# Rattus norvegicus Chordc1 Cysteine and histidine-rich domain-containing protein 1

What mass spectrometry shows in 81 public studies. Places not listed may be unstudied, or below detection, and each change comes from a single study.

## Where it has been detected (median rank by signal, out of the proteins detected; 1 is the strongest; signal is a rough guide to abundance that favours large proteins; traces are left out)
- cultured neuronal cells; no. 640 of 6300 (1 study)
- heart primordium; no. 860 of 7200 (1 study)
- lateral septum; no. 670 of 3800 (1 study)
- primitive heart tube; no. 1000 of 7100 (1 study)
- thymus; no. 760 of 3800 (1 study)
- PC12 cells; no. 860 of 3600 (3 studies, 580 to 1700)
- neurointermediate lobe of pituitary; no. 1400 of 7400 (2 studies, 1300 to 1400)
- left atrium; no. 1200 of 5600 (1 study)
- ependymal cells; no. 550 of 1100 (1 study)
- INS-1 cells; no. 1200 of 5000 (1 study)
- frontal cortex; no. 1300 of 5800 (2 studies, 960 to 1600)
- cortical neurons; no. 1100 of 4700 (1 study)
- medial amygdala; no. 1100 of 4500 (1 study)
- INS-1 832/13 cells; no. 960 of 3200 (1 study)
- cardiomyocytes; no. 1000 of 3500 (4 studies, 1000 to 2500)
- right ventricle; no. 1300 of 5300 (1 study)
- left ventricle; no. 1300 of 5400 (1 study)
- right atrium; no. 1400 of 5700 (1 study)
- hippocampus; no. 1200 of 4400 (9 studies, middle half 1100 to 1700)
- cerebellar white matter; no. 1300 of 4900 (1 study)
- INS-1E cells; no. 1500 of 6300 (2 studies, 1400 to 1600)
- astrocytes; no. 1200 of 3700 (1 study)
- cardiac fibroblasts; no. 1100 of 2800 (1 study)
- oligodendrocyte precursor cells; no. 1300 of 3400 (1 study)
- brain; no. 1200 of 3300 (8 studies, middle half 1100 to 1700)
- skeletal muscle; no. 930 of 1700 (1 study)
- heart; no. 1500 of 4200 (8 studies, middle half 1200 to 2100)
- spleen; no. 1200 of 2600 (1 study)
- spermatocytes; no. 1500 of 4300 (1 study)
- R28 cells; no. 1500 of 4200 (1 study)
- C6 cells; no. 880 of 1300 (1 study)
- muscle; no. 910 of 1400 (1 study)
- spermatids; no. 1600 of 4200 (1 study)
- cerebellum molecular layer; no. 1700 of 5100 (1 study)
- visual cortex; no. 1100 of 1900 (1 study)
- liver; no. 1500 of 3400 (11 studies, middle half 1300 to 1800)
- neocortex; no. 1500 of 3300 (1 study)
- spinal cord; no. 2000 of 5500 (4 studies, 1000 to 3000)
- RCS cells; no. 1600 of 3400 (1 study)
- medial prefrontal cortex; no. 1900 of 4500 (1 study)
- cerebral cortex; no. 1900 of 3900 (1 study)
- testis; no. 1600 of 2900 (3 studies, 1500 to 3100)
- trigeminal ganglion; no. 2100 of 4800 (1 study)
- heart ventricle; no. 1500 of 2100 (1 study)
- kidney tubules; no. 2500 of 5900 (1 study)
- kidney; no. 2400 of 5100 (5 studies, 1400 to 4100)
- NR8383 cells; no. 2600 of 6000 (1 study)
- Sertoli cells; no. 2200 of 4400 (1 study)
- lung; no. 2400 of 5100 (3 studies, 1600 to 3400)
- heart left ventricle; no. 2100 of 3300 (4 studies, 1500 to 2400)
- bone marrow mesenchymal stromal cells; no. 3100 of 7300 (1 study)
- glomerulus; no. 2900 of 6200 (1 study)
- nucleus accumbens; no. 2800 of 5900 (2 studies, 1500 to 4100)
- prostate; no. 2600 of 3900 (1 study)

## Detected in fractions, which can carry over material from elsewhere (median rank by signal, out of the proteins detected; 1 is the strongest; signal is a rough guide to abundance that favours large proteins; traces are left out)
- INS-1E cells, cytoplasm; no. 790 of 6800 (1 study)
- frontal cortex, synaptosomes; no. 1800 of 6700 (1 study)

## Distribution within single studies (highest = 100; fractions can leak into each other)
- fractions of INS-1E cells: cytoplasm 100, whole 29, nucleus 1, membranes 1

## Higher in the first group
- hearts of young Sprague-Dawley rats, males and females pooled; doxorubicin vs saline: 1.5× (n=6)
- membrane-enriched fraction of rat L6 myoblast cell line differentiated into myotubes; 7-day myotubes vs undifferentiated myoblasts: 1.5× (n=3)

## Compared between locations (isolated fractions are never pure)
- Rattus norvegicus INS-1E cells; cytoplasm vs total lysate: 2.3× higher (n=3)
- Rattus norvegicus INS-1E cells; membrane fraction vs total lysate: 49× lower (n=3)
- Rattus norvegicus INS-1E cells; nucleus vs total lysate: 26× lower (n=3)